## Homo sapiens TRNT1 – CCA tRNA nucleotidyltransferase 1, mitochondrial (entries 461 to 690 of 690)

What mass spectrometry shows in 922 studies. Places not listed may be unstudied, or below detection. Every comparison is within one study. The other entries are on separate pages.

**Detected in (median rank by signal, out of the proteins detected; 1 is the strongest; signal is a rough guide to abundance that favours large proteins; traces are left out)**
* H1792 cells [#2000 of 2900 (1 study)]
* DKFZ-BT66 cells [#2800 of 5700 (1 study)]
* acute myeloid leukemia cells [#2400 of 4300 (1 study)]
* glioblastoma tumor [#2100 of 3100 (1 study)]
* H441 cells [#3300 of 7700 (2 studies, 3200 to 3400)]
* cancer-associated fibroblasts [#3100 of 6700 (2 studies, 2400 to 3700)]
* kidney organoids [#2300 of 3800 (2 studies, 2200 to 2400)]
* SK-N-SH cells (Homo sapiens with West Nile virus) [#2100 of 3200 (1 study)]
* dermal lymphatic endothelial cells [#2600 of 4600 (1 study)]
* HEK293T cells [#3000 of 6400 (25 studies, middle half 2300 to 3300)]
* neural stem cells [#3400 of 8400 (2 studies, 2700 to 4200)]
* SK-N-SH cells (Homo sapiens with Japanese encephalitis virus) [#2100 of 3200 (1 study)]
* iPSC-derived astrocytes [#3100 of 6800 (4 studies, 1700 to 3500)]
* internal thoracic artery endothelial cells [#2100 of 3000 (1 study)]
* Purkinje cells [#2200 of 3400 (1 study)]
* bronchial epithelial cells (Homo sapiens with Severe acute respiratory syndrome coronavirus 2) [#2800 of 5400 (1 study)]
* HFFF-TERT fibroblasts (Homo sapiens with human cytomegalovirus) [#2900 of 5800 (1 study)]
* sensorimotor cortex [#2100 of 3200 (1 study)]
* NCI-H660 cells [#3700 of 9500 (1 study)]
* LS174T cells [#2600 of 4700 (2 studies, 2100 to 3100)]
* primary hepatocytes [#2800 of 5400 (2 studies, 2600 to 2900)]
* thyroid gland [#2400 of 4100 (2 studies, 2400 to 2500)]
* AGS cells [#2800 of 5300 (3 studies, 2700 to 2800)]
* right atrium [#2800 of 5200 (2 studies, 2700 to 2800)]
* left ventricle [#2900 of 5600 (4 studies, 2700 to 3900)]
* SNU-423 cells [#3100 of 6600 (1 study)]
* UT-7 cells [#2900 of 5900 (1 study)]
* enteroids [#3000 of 6300 (1 study)]
* QH cells [#2300 of 3500 (1 study)]
* bone marrow mesenchymal stromal cells [#2700 of 4800 (2 studies, 2600 to 2800)]
* MO3.13 cells [#2100 of 3100 (1 study)]
* HFFF-TERT fibroblasts (Homo sapiens with Human betaherpesvirus 5) [#3200 of 7000 (2 studies, 2100 to 4300)]
* U251 cells [#3100 of 6600 (2 studies, 3100 to 3200)]
* Hep3B2.1-7 cells [#3100 of 6600 (1 study)]
* sperm [#3200 of 6800 (2 studies, 2700 to 3700)]
* liver [#2700 of 4800 (12 studies, middle half 2600 to 3200)]
* SK-N-SH cells [#2300 of 3300 (1 study)]
* HEK293 cells [#3300 of 7100 (30 studies, middle half 2800 to 3800)]
* HCT-15 cells [#3000 of 5900 (2 studies, 1700 to 4300)]
* iPS cells [#2400 of 3800 (4 studies, 1500 to 2900)]
* HSB-2 cells [#2300 of 3300 (1 study)]
* KGN cells [#2700 of 4600 (2 studies, 2200 to 3100)]
* tonsil [#2800 of 5000 (1 study)]
* SK-N-BE(2)-C cells [#2700 of 4700 (1 study)]
* COR-L24 cells [#3700 of 8500 (1 study)]
* KURAMOCHI cells [#2800 of 5100 (1 study)]
* H9 embryonic stem cells [#2700 of 4600 (1 study)]
* substantia nigra [#2900 of 5200 (1 study)]
* monocyte-derived macrophages [#3000 of 5700 (6 studies, 800 to 3600)]
* BT40 cells [#2700 of 4600 (1 study)]
* left atrium [#2900 of 5300 (1 study)]
* parietal cortex [#2400 of 3700 (1 study)]
* MDA-MB-415 cells [#2600 of 4000 (1 study)]
* hTERT RPE-1 cells [#3600 of 7800 (2 studies, 3500 to 3600)]
* iPSC-derived cardiomyocyte differentiation culture [#2700 of 4400 (1 study)]
* HEK293T cells (Homo sapiens with Severe acute respiratory syndrome coronavirus 2) [#3000 of 5200 (1 study)]
* KYSE-270 cells [#3700 of 8300 (1 study)]
* meibomian gland carcinoma cells [#2500 of 3800 (1 study)]
* jejunal enteroids [#3400 of 6700 (1 study)]
* brain organoids (Homo sapiens with Oropouche virus) [#3000 of 5200 (1 study)]
* umbilical vein endothelial cells [#3100 of 5500 (4 studies, 1600 to 3400)]
* MUTZ-3 cells [#2700 of 4200 (1 study)]
* THP-1 macrophages [#3100 of 5500 (6 studies, 1600 to 3300)]
* cardiac fibroblasts [#2600 of 3900 (1 study)]
* HPNE cells [#2900 of 4900 (1 study)]
* LM2 cells [#3600 of 7400 (1 study)]
* MM.1S cells [#3300 of 6400 (6 studies, 1800 to 4200)]
* cardiac endothelial cells [#3800 of 8400 (1 study)]
* liver sinusoidal endothelial cells [#3500 of 6800 (1 study)]
* HBEC3-KT cells [#2900 of 4600 (1 study)]
* EBC-1 cells [#3500 of 7100 (1 study)]
* HaCaT cells (Homo sapiens with Human alphaherpesvirus 1) [#3400 of 6600 (1 study)]
* luminal progenitor cells [#3200 of 5800 (1 study)]
* temporal cortex [#2900 of 4800 (2 studies, 2600 to 3300)]
* HSMM-C3 cells [#2700 of 4100 (1 study)]
* keratinocytes [#2800 of 4500 (2 studies, 2300 to 3400)]
* RH36 cells [#2800 of 4300 (1 study)]
* PNT1A cells [#3100 of 5300 (1 study)]
* vertebra [#3200 of 5700 (1 study)]
* blood platelets [#2800 of 4100 (1 study)]
* skin [#3100 of 5200 (3 studies, 2100 to 3400)]
* hippocampus [#2800 of 4200 (3 studies, 2400 to 2900)]
* BJ-5ta cells [#3500 of 6400 (1 study)]
* lung tumor [#3500 of 6600 (3 studies, 2900 to 4100)]
* entorhinal cortex [#3000 of 4800 (1 study)]
* HEL cells [#3200 of 5500 (1 study)]
* intestinal organoid monolayers (Homo sapiens with microbial community) [#3500 of 6300 (1 study)]
* iPSC-derived macrophages [#3200 of 5300 (3 studies, 2500 to 6300)]
* esophagus [#3400 of 5900 (2 studies, 3100 to 3600)]
* TT cells [#4000 of 8100 (1 study)]
* OVSAHO cells [#3100 of 5000 (1 study)]
* high-grade glioma [#3000 of 4600 (1 study)]
* naive pluripotent stem cells [#2900 of 4300 (1 study)]
* lung endothelial cells [#4100 of 8500 (1 study)]
* hepatic stellate cells [#3600 of 6400 (1 study)]
* pelvis [#3300 of 5400 (1 study)]
* NIH:OVCAR-3 cells [#3200 of 4900 (1 study)]
* LGG275 astrocytoma cells [#3300 of 5300 (1 study)]
* HK-2 cells [#3100 of 4600 (2 studies, 2900 to 3300)]
* embryoid bodies [#3900 of 7200 (1 study)]
* liver endothelial cells [#4200 of 8400 (1 study)]
* telencephalic organoids [#3500 of 5900 (1 study)]
* kidney endothelial cells [#4200 of 8500 (1 study)]
* aortic endothelial cells [#4300 of 8600 (1 study)]
* jejunal enterocytes [#3600 of 6200 (1 study)]
* intestinal epithelial cell monolayers [#3400 of 5500 (1 study)]
* brain endothelial cells [#4300 of 8500 (1 study)]
* A431 cells [#4200 of 8000 (2 studies, 3700 to 4600)]
* SK-N-BE(2) cells (Homo sapiens with Human alphaherpesvirus 3) [#3500 of 5600 (1 study)]
* germinal vesicle oocytes [#3700 of 6000 (1 study)]
* CaOV3 cells [#3400 of 5000 (1 study)]
* hepatocytes [#3400 of 5200 (2 studies, 3400 to 3500)]
* craniopharyngioma [#3500 of 5300 (1 study)]
* 1BR3-hTERT cells [#4100 of 7400 (1 study)]
* blood outgrowth endothelial cells [#4400 of 8300 (1 study)]
* THP-1 cells (Homo sapiens with Semliki Forest virus) [#3400 of 4900 (1 study)]
* SCaBER cells [#3600 of 5400 (1 study)]
* Ishikawa cells [#4000 of 6800 (1 study)]
* IGROV1 cells [#3600 of 5200 (1 study)]
* MD55A3 cells [#4400 of 7700 (1 study)]
* jejunal mucosa [#4100 of 6400 (1 study)]
* interventricular septum [#3800 of 5400 (1 study)]
* QBI-293 cells [#4300 of 7000 (1 study)]
* NCI-H2030 cells [#4100 of 6200 (1 study)]
* colon goblet cells [#4300 of 6800 (1 study)]
* prostate cancer organoids [#4400 of 7100 (1 study)]
* transplanted colon organoids [#4300 of 6700 (1 study)]
* head and neck squamous cell carcinoma tumor [#5100 of 9200 (1 study)]
* Ewing sarcoma cells [#4600 of 7300 (1 study)]
* HMC3 cells [#4800 of 8100 (2 studies, 4200 to 5400)]
* tumor [#4300 of 6200 (1 study)]
* choroid plexus organoids [#4400 of 6300 (1 study)]
* thoracic aorta [#4700 of 6800 (1 study)]

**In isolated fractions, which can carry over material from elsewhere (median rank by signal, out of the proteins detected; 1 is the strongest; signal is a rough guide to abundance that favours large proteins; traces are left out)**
* brain white matter, myelin [#230 of 4600 (1 study)]
* BV-173 cells, cell surface [#460 of 2500 (1 study)]
* K562 cells, mitochondria [#740 of 3100 (1 study)]
* K562 cells, NP-40-soluble fraction [#990 of 5400 (1 study)]
* LS1034 cells, culture medium [#1100 of 5700 (1 study)]
* Jurkat cells, extracellular vesicles [#860 of 3600 (1 study)]
* IMR-90 cells, soluble fraction [#1200 of 7100 (1 study)]
* HEK293 cells, mitochondria [#800 of 2900 (1 study)]
* cerebral cortex, microvessels [#1300 of 6100 (1 study)]
* PC-3 cells, membranes [#1100 of 4600 (1 study)]
* HCT116 cells, nucleus [#1100 of 4700 (1 study)]
* fibroblasts, cytosol [#1500 of 6100 (1 study)]
* fibroblasts, cytosol (Homo sapiens with Murine respirovirus) [#1500 of 5900 (1 study)]
* Huh7 cells, cytoplasm [#1500 of 5700 (1 study)]
* HEK293T cells, microsomes [#1500 of 5600 (1 study)]
* engineered vascular tissue, ECM-enriched extract (guanidine) [#1900 of 7800 (1 study)]
* engineered vascular tissue, soluble extract [#2200 of 8100 (1 study)]

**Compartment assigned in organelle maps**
* mitochondrion [Flp-In 293 cells, MRC-5 cells, fibroblasts, U2OS cells, liver, HEK293 cells, iNeurons]

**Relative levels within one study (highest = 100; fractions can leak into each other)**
* LCC2 cells 100, HCC1569 cells 89, BT-549 cells 83, MCF7 cells 78, down to HCC70 cells 51
* HCC1599 cells 100, BT-549 cells 99, HCC2157 cells 97, HCC1937 cells 72, down to MDA-MB-231 cells 58
* RKO cells 100, induced pluripotent stem cells 62, HT-29 cells 56
* BV-173 cells cell surface 100, TOM-1 cells cell surface 38, BEL-1 cells cell surface 26, SEM cells cell surface 25, down to EBV B lymphoblastoid cells cell surface 10
* ME-1 cells 100, SKM-1 cells 67, HL-60 cells 64, PLB-985 cells 63, down to UT-7 cells 20
* Jurkat cells 100, SK-N-AS cells 34, HEK293T cells 22, CAL-33 cells 17
* SNU-182 cells 100, Hep3B cells 42, HuH-1 cells 40, HepG2 cells 37, down to SNU-387 cells 11
* MCF7 cells 100, K562 cells 85, Jurkat cells 76, NCI-H1975 cells 74, down to A431 cells 39
* Panc 10.05 cells 100, MIA PaCa-2 cells 95, SW1990 cells 82, HPAC cells 76, down to AsPC-1 cells 52
* PANC-1 cells 100, PANC-1 and stellate cell co-culture 96
* fractions of neural stem cells: cytosol 100, whole 78, nucleus 30
* fractions of HEK293T cells: whole 100, microsomes 68, SEC61b-positive ER membrane vesicles 43
* fractions of MDA-MB-231 cells: motile vesicles 100, large extracellular vesicles 53, blebbisomes 48, small extracellular vesicles 28

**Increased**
* 22Rv1 prostate cancer cells vs benign RWPE-1 cells, both in MEM, in human 22Rv1 prostate cancer cells vs human RWPE-1 benign prostate epithelial cells: 2.3-fold (n=3)
* RTCB knockout vs non-targeting control, both pre-treated with interferon alpha, in human A549 lung adenocarcinoma cells pre-treated with interferon alpha: 1.5-fold (n=4)
* BT-549 triple-negative breast cancer cells vs non-tumorigenic MCF-10A cells, in human BT-549 breast cancer cells vs human MCF-10A breast epithelial cells: 2-fold (n=9)
* cortical organoids (IDMA medium) vs undifferentiated iPSCs, in 10-week cortical organoids differentiated from human induced pluripotent stem cells vs human induced pluripotent stem cells (UCLiOO017-A-1 line): 1.6-fold (n=3)
* cortical organoids (BrainPhys medium) vs undifferentiated iPSCs, in 10-week cortical organoids differentiated from human induced pluripotent stem cells vs human induced pluripotent stem cells (UCLiOO017-A-1 line): 2-fold (n=3)
* MRPS27 knockout vs wild type, in human HEK293 cells: 1.6-fold (n=4)
* narciclasine (24 h) vs DMSO, in human HMC3 microglial cells: 1.5-fold (n=3)
* Torin2 (24 h) vs DMSO, in human HMC3 microglial cells: 1.7-fold (n=3)
* replicative senescent vs proliferative, both ATP-supplemented, in NP-40-insoluble fraction of human IMR90 lung fibroblasts: 1.7-fold (n=4)
* day 40 neurons vs undifferentiated iPSCs, in human iPSC-derived NGN2-induced glial-free excitatory neurons (igNeurons) differentiated from iPSCs: 1.6-fold (n=3)
* day 7 of neuronal induction vs undifferentiated iPSCs, in human iPSC-derived cells carrying doxycycline-inducible NGN2, cultured feeder-free: 1.5-fold (n=3)
* chronic BRAF-inhibitor resistant vs parental, both DMSO-treated, in human K029A melanoma cells: 1.7-fold (n=3)
* PMA vs untreated, in SNORD127-inactivated cells, in human K562 cells with SNORD127 gene inactivated: 1.7-fold (n=3)
* imatinib-resistant ImR vs parental K562, both drug-free, in human K562 chronic myeloid leukemia cells and their imatinib-resistant derivative ImR: 1.4-fold (n=4)
* hepatocellular carcinoma tumor vs adjacent non-tumor tissue, in liver tissue from patients with hepatocellular carcinoma: 1.6-fold (n=124)
* lymphocyte-rich hepatocellular carcinoma vs adjacent normal tissue, in formalin-fixed paraffin-embedded liver tissue from patients with hepatocellular carcinoma: 2.3-fold (n=13)
* LNCaP prostate cancer cells vs benign RWPE-1 cells, both in MEM, in human LNCaP prostate cancer cells vs human RWPE-1 benign prostate epithelial cells: 3.7-fold (n=3)
* E14 (1 µM, 18 h) vs DMSO, in human MM.1S multiple myeloma cells: 1.6-fold (n=4)
* 5 uM brequinar (7 days) vs DMSO, in human PaTu-8902 pancreatic cancer cells: 1.4-fold (n=3)
* signet ring carcinoma cells vs non-cancerous epithelial cells, in laser-microdissected cells from formalin-fixed prostate tissue of a patient with signet ring cell carcinoma: 1.8-fold (n=3)
* SW620 vs SW480 cells, in human SW620 colorectal adenocarcinoma cells vs human SW480 colorectal adenocarcinoma cells: 1.3-fold (n=3)
* chronic vs acute stimulation at day 6, in in vitro stimulated primary human T cells: 1.8-fold (n=3)

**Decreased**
* long-term zinc treatment vs untreated, in human 22Rv1 prostate cancer cells: 1.5-fold (n=3)
* dBET6-resistant vs parental, in human A1847 ovarian cancer cells: 1.5-fold (n=4)
* EBV infection (4 days) vs uninfected, in primary B cells isolated from human peripheral blood and cultured: 1.5-fold (n=3)
* EBV infection (7 days) vs uninfected, in primary B cells isolated from human peripheral blood and cultured: 1.6-fold (n=3)
* EBV infection (14 days) vs uninfected, in primary B cells isolated from human peripheral blood and cultured: 1.5-fold (n=3)
* EBV infection (28 days) vs uninfected, in primary B cells isolated from human peripheral blood and cultured: 1.5-fold (n=3)
* COX6B1 knockout vs wild type, in human HEK293 cells: 1.6-fold (n=3)
* LYN knockout vs wild type, in secreted proteins in serum-free conditioned medium of human HS-5 bone marrow stromal cells: quantified only in LYN WT (n=3)
* day 7 vs day 0 of differentiation, in human imBMEP-A immortalized bone marrow erythroid progenitor cells: 1.7-fold (n=8)
* day 7 of differentiation vs day 0 iPSCs, in human Ff-I01 iPSCs differentiated into hepatocyte-like cells in 2D culture: 1.5-fold (n=3)
* day 9 of differentiation vs day 0 iPSCs, in human Ff-I01 iPSCs differentiated into hepatocyte-like cells in 2D culture: 1.6-fold (n=3)
* day 11 of differentiation vs day 0 iPSCs, in human Ff-I01 iPSCs differentiated into hepatocyte-like cells in 2D culture: 1.6-fold (n=3)
* day 13 of differentiation vs day 0 iPSCs, in human Ff-I01 iPSCs differentiated into hepatocyte-like cells in 2D culture: 1.6-fold (n=3); this study has 2 more such comparisons
* MALAT1 knockdown vs negative control, in human LM3 hepatocellular carcinoma cells: 1.7-fold (n=3)
* MDA-MB-231 triple-negative breast cancer cells vs non-tumorigenic MCF-10A cells, in human MDA-MB-231 breast cancer cells vs human MCF-10A breast epithelial cells: 4.7-fold (n=9)
* radioresistant vs parental (radiosensitive), in human MDA-MB-231 triple-negative breast cancer cells: 1.8-fold (n=3)
* PMA vs untreated, in human MO3.13 oligodendroglial cell line: quantified only in Control (n=3)
* FB23-2 (8 µM, 24 h) vs DMSO, in patient-derived SU-DIPGXIII diffuse midline glioma cells: quantified only in DMSO control (n=3)
* CPSF6 knockdown vs non-silencing control, both at 32 °C, in human U-2 OS osteosarcoma cells: 1.6-fold (n=4)
* CPSF6 knockdown vs non-silencing control, both at 39 °C, in human U-2 OS osteosarcoma cells: 1.8-fold (n=4)
* 32 °C vs 37 °C in CPSF6 knockdown cells, in human U-2 OS osteosarcoma cells: 1.5-fold (n=4)
* aging vs control, in human WI-38 fibroblast cells: 1.5-fold

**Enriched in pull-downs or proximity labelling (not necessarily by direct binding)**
* GFP-METTL9 pull-down vs GFP alone, in GFP-Trap pull-downs from human HEK-293 T-REx Flp-In cells: 6.9-fold (n=3)
* MTS-APEX2 labelling pull-down vs negative control, in streptavidin pull-downs of biotin-labelled proteins from human HEK293 cells expressing mitochondrial matrix-targeted APEX2: quantified only in MTS-APEX2 (n=3)
* RAB5C-SAMM50 split-TurboID vs SAMM50 C-terminal half alone, steady state, in streptavidin pull-downs of biotinylated proteins from human HEK293 cells expressing split-TurboID constructs: quantified only in RAB5C-SAMM50 split (n=3)
* AMP-Rlig1 pull-down vs bead control, unstressed cells, in pull-downs with recombinant AMP-Rlig1 from lysates of human HEK293 Rlig1-knockout cells vs pull-downs with beads alone from lysates of human HEK293 Rlig1-knockout cells: quantified only in AMP-Rlig1 (n=3)
* K57A-Rlig1 pull-down vs bead control, unstressed cells, in pull-downs with recombinant K57A-Rlig1 from lysates of human HEK293 Rlig1-knockout cells vs pull-downs with beads alone from lysates of human HEK293 Rlig1-knockout cells: quantified only in K57A-Rlig1 (n=3)
* oligo-pS94-NME1 bait vs unphosphorylated NME1 bait, in NME1 pull-downs from human HEK293T cell lysate: quantified only in oligo-pS94-NME1 (n=4, technical repeats)
* TRIM24 pull-down vs IgG, in RIME pull-downs from human MCF-7 cells: quantified only in MCF-7 TRIM24 (n=4)
* StcE E447D pull-down vs unenriched lysate, in StcE E447D mucin pull-downs from human SK-BR-3 breast cancer cell lysate vs human SK-BR-3 breast cancer cell lysate: 28-fold (n=3)

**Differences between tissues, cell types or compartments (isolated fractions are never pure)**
* nucleus vs cytosol, resting cells, in Homo sapiens CD4+ T cells: 2.4-fold lower (n=3)
* membrane/organelle fraction vs cytosol, resting cells, in Homo sapiens CD4+ T cells: 1.7-fold lower (n=3)
* cultured fibroblasts vs cultured keratinocytes, in Homo sapiens: 2.1-fold higher (n=5)
* HCT116 vs HCT15 cells, both with BSA vehicle, in Homo sapiens: 1.6-fold lower (n=6)
* nuclear fraction vs cytoplasmic fraction, in Homo sapiens HEK293F cells: 2.6-fold lower (n=4)
* microsomes vs cell lysate, in human HEK293T cells expressing cleavable epitope-tagged REEP5: 1.4-fold lower (n=3)
* microsomes vs cell lysate, in human HEK293T cells expressing cleavable epitope-tagged SEC61b: 1.5-fold lower (n=3)
* MoVes vs small EVs, in extracellular vesicles from human MDA-MB-231 breast cancer cells: 3.6-fold higher (n=3)
* nucleus vs whole cell input, in human neural stem cells: 2.5-fold lower (n=4)
* nucleus vs cytosol, in human neural stem cells: 3.3-fold lower (n=4)
* hSYN1::dTomato+ neurons vs SOX2::EGFP+ progenitors at day 60, in Homo sapiens: 1.4-fold higher (n=3)
* RKO cells vs iPSCs, in Homo sapiens: 1.6-fold higher (n=3)

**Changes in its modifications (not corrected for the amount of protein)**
* S400 phosphorylation (Q96Q11): 30 min anti-IgM stimulation vs unstimulated, both with DMSO solvent, in human BL-2 Burkitt lymphoma cells: 1.8-fold lower (n=2)